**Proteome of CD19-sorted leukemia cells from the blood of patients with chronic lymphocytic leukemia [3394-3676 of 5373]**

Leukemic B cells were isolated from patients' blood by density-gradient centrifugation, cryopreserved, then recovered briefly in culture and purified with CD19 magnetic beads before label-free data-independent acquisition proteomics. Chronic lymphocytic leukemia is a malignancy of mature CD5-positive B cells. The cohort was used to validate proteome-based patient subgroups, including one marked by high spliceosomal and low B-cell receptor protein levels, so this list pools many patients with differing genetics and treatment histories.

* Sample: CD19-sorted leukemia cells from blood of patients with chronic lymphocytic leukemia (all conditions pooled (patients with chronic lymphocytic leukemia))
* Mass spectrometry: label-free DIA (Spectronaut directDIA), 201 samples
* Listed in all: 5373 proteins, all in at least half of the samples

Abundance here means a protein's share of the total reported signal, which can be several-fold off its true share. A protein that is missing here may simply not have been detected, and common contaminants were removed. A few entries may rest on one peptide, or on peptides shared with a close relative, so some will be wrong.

Rank	Gene	Share (ppm)	Seen in
3394	STAM2	12	201/201
3395	GALNT1	12	196/201
3396	XPNPEP3	12	194/201
3397	LRCH3	12	200/201
3398	FBXO22	12	200/201
3399	RUNX1	12	201/201
3400	EIF2B2	12	199/201
3401	ARMCX3	12	201/201
3402	CRYZL1	12	193/201
3403	BPHL	12	198/201
3404	PSD4	12	198/201
3405	MTHFD1L	12	197/201
3406	ANXA3	12	175/201
3407	ERLIN1	12	191/201
3408	PCF11	12	200/201
3409	NEMF	12	201/201
3410	CCDC91	12	178/201
3411	MZT2A/MZT2B	12	200/201
3412	HTT	12	199/201
3413	NCK1	12	199/201
3414	BCL11A	12	195/201
3415	MRPL45	12	201/201
3416	MRPS25	12	189/201
3417	RPF1	12	197/201
3418	RMDN2	12	197/201
3419	UTP15	11	200/201
3420	RPS6KB1	11	189/201
3421	NME6	11	182/201
3422	AC119396.1	11	193/201
3423	TBL2	11	198/201
3424	EXOC8	11	197/201
3425	TMEM106B	11	182/201
3426	INTS9	11	201/201
3427	NAGA	11	162/201
3428	DHX37	11	201/201
3429	RPS6KA1	11	200/201
3430	SRP19	11	164/201
3431	MRPS28	11	159/201
3432	MRPS5	11	196/201
3433	ARID4A	11	200/201
3434	STK38	11	198/201
3435	MSH6	11	201/201
3436	GPATCH8	11	200/201
3437	EMC4	11	183/201
3438	CHMP6	11	191/201
3439	CRYL1	11	174/201
3440	LARS2	11	199/201
3441	CFDP1	11	190/201
3442	TBC1D22A	11	199/201
3443	PARP9	11	201/201
3444	FCHSD1	11	200/201
3445	ZMYND11	11	187/201
3446	SMAP1	11	156/201
3447	EXOC3	11	200/201
3448	MAP2K4	11	199/201
3449	PHAX	11	196/201
3450	B4GALT1	11	195/201
3451	RBM33	11	200/201
3452	FHL1	11	117/201
3453	TWISTNB	11	200/201
3454	TEX264	11	134/201
3455	CEACAM1	11	144/201
3456	SGSH	11	181/201
3457	KIF13B	11	195/201
3458	POLG	11	199/201
3459	PMVK	11	200/201
3460	MRPL10	11	190/201
3461	ACTR10	11	200/201
3462	PDPK1	11	191/201
3463	GRIPAP1	11	201/201
3464	CENPB	11	198/201
3465	PABPC4	11	196/201
3466	SPNS1	11	169/201
3467	CHID1	11	200/201
3468	LYRM7	11	187/201
3469	MDM1	11	197/201
3470	MMS19	11	201/201
3471	CASP8	11	200/201
3472	MARCH5	11	194/201
3473	BOD1L1	11	201/201
3474	TBP	11	180/201
3475	UGDH	11	200/201
3476	RETREG2	11	181/201
3477	WDR70	11	199/201
3478	CARMIL1	11	194/201
3479	PFN2	11	173/201
3480	PHF14	11	192/201
3481	ACTN1	11	135/201
3482	VPS25	11	201/201
3483	ORMDL3	11	176/201
3484	MBD4	11	196/201
3485	SDHC	11	172/201
3486	PANK2	11	200/201
3487	MRPL16	11	191/201
3488	EXOC6	11	195/201
3489	PHF23	11	179/201
3490	RAB27A	11	162/201
3491	AASDHPPT	11	199/201
3492	CCDC93	11	201/201
3493	OSBPL10	11	193/201
3494	PUM2	11	199/201
3495	CNST	11	181/201
3496	PPP6R3	11	200/201
3497	EP400	11	201/201
3498	PPP3CB	11	190/201
3499	PIK3R1	11	199/201
3500	APOBEC3F	11	198/201
3501	ENDOD1	11	180/201
3502	HNRNPLL	11	186/201
3503	MRNIP	11	192/201
3504	FGF2	11	154/201
3505	DDX60	11	200/201
3506	SMARCD1	11	200/201
3507	GPD1L	11	199/201
3508	LRWD1	11	200/201
3509	SIKE1	11	190/201
3510	CBL	11	198/201
3511	NUBPL	11	201/201
3512	SNX29	11	201/201
3513	FAM50A	11	196/201
3514	GTF2H4	11	198/201
3515	INPP5F	11	198/201
3516	NRM	11	175/201
3517	BRPF1	11	192/201
3518	JUND	11	193/201
3519	ARIH2	11	197/201
3520	GABARAPL2	11	194/201
3521	PPME1	11	198/201
3522	PITPNM1	11	198/201
3523	PPAN	11	198/201
3524	TXNIP	11	194/201
3525	CELF1	11	200/201
3526	NSD3	11	200/201
3527	ABRAXAS1	11	200/201
3528	IKBKB	11	198/201
3529	NGDN	11	193/201
3530	HPF1	11	188/201
3531	PWP1	11	198/201
3532	UVRAG	11	200/201
3533	GGA1	11	190/201
3534	GDAP1	11	191/201
3535	SYNE1	11	201/201
3536	HIKESHI	11	189/201
3537	ANAPC7	11	201/201
3538	PRKAG1	11	198/201
3539	HECTD3	11	201/201
3540	DNAJB2	11	197/201
3541	WDR11	11	199/201
3542	ARHGAP15	11	193/201
3543	GFPT1	11	200/201
3544	MCFD2	11	169/201
3545	INO80	11	199/201
3546	ISG20L2	11	184/201
3547	CD200	11	158/201
3548	DTNBP1	11	168/201
3549	RTF2	11	199/201
3550	NCSTN	11	194/201
3551	CLU	11	149/201
3552	SCARB2	11	189/201
3553	FAM76B	11	185/201
3554	QRSL1	11	198/201
3555	CNOT7	11	197/201
3556	BTAF1	11	201/201
3557	OMA1	11	195/201
3558	SAAL1	11	195/201
3559	TBC1D10B	11	195/201
3560	NR3C1	11	201/201
3561	ORC3	11	200/201
3562	TSR1	11	200/201
3563	RIOX1	11	197/201
3564	ZAP70	11	179/201
3565	SH2D3C	11	188/201
3566	TANK	10	196/201
3567	RABIF	10	163/201
3568	TIMM10B	10	166/201
3569	DERPC	10	165/201
3570	ADAL	10	154/201
3571	VRK3	10	192/201
3572	VPS36	10	196/201
3573	KIAA1143	10	141/201
3574	CAB39L	10	172/201
3575	POP1	10	199/201
3576	USP28	10	199/201
3577	VBP1	10	197/201
3578	IMP4	10	193/201
3579	GRSF1	10	199/201
3580	MRO	10	112/201
3581	PEX14	10	196/201
3582	ADARB1	10	169/201
3583	NLRX1	10	182/201
3584	AATF	10	200/201
3585	SBNO1	10	200/201
3586	TRIP11	10	194/201
3587	CSNK2B	10	122/201
3588	MAN2A1	10	201/201
3589	USE1	10	201/201
3590	DUS3L	10	185/201
3591	TUBGCP3	10	200/201
3592	CAPN7	10	201/201
3593	ASL	10	195/201
3594	SUGP2	10	201/201
3595	STX18	10	200/201
3596	SLC25A13	10	191/201
3597	PGM2L1	10	201/201
3598	PLCL2	10	198/201
3599	RAP2C	10	194/201
3600	CHKB	10	185/201
3601	SHMT1	10	188/201
3602	PDK2	10	187/201
3603	CDYL	10	201/201
3604	ALDH2	10	143/201
3605	KHDRBS2	10	167/201
3606	EHMT2	10	184/201
3607	VIPAS39	10	196/201
3608	GRAP	10	196/201
3609	OSBPL11	10	199/201
3610	TPD52	10	123/201
3611	KRTCAP2	10	126/201
3612	RB1	10	192/201
3613	PNPLA8	10	200/201
3614	KYAT1	10	183/201
3615	INTS1	10	200/201
3616	UHRF2	10	194/201
3617	SP1	10	192/201
3618	CEP57	10	191/201
3619	CIB1	10	194/201
3620	TMEM167A	10	173/201
3621	CTCF	10	176/201
3622	WASHC5	10	201/201
3623	RAB22A	10	196/201
3624	ITPR3	10	196/201
3625	GGA3	10	197/201
3626	CD58	10	148/201
3627	UTP20	10	201/201
3628	UROD	10	201/201
3629	ORC2	10	198/201
3630	UQCC1	10	189/201
3631	FAHD2A	10	192/201
3632	EXOC7	10	201/201
3633	OCIAD2	10	195/201
3634	PPP1R11	9.9	171/201
3635	ARAF	9.9	200/201
3636	WAPL	9.9	200/201
3637	LXN	9.9	170/201
3638	GOSR2	9.9	175/201
3639	ZMYM2	9.9	195/201
3640	TBC1D9B	9.9	201/201
3641	LRRC25	9.9	177/201
3642	IRF2BPL	9.9	192/201
3643	EPM2AIP1	9.9	199/201
3644	TBC1D10A	9.8	166/201
3645	RIOX2	9.8	195/201
3646	RNF31	9.8	201/201
3647	TMEM41A	9.8	163/201
3648	GSDMA	9.8	198/201
3649	CMC2	9.8	123/201
3650	ORC4	9.8	195/201
3651	RBM38	9.8	167/201
3652	TRAPPC10	9.8	199/201
3653	CD72	9.8	192/201
3654	RAD9A	9.8	195/201
3655	ARID5B	9.8	185/201
3656	RMC1	9.8	198/201
3657	PAK1	9.8	169/201
3658	RANBP9	9.8	198/201
3659	SELENOI	9.8	195/201
3660	PARS2	9.8	194/201
3661	PTPMT1	9.8	185/201
3662	SRPK1	9.7	194/201
3663	CERS2	9.7	166/201
3664	NMRAL1	9.7	182/201
3665	TTC37	9.7	200/201
3666	NCK2	9.7	193/201
3667	ANKFY1	9.7	200/201
3668	ERCC5	9.7	199/201
3669	AMPD3	9.7	196/201
3670	YJU2	9.7	194/201
3671	ZZEF1	9.7	198/201
3672	GNPDA2	9.7	186/201
3673	DHTKD1	9.7	189/201
3674	NSMCE2	9.7	185/201
3675	PITPNM2	9.7	199/201
3676	ACP6	9.7	173/201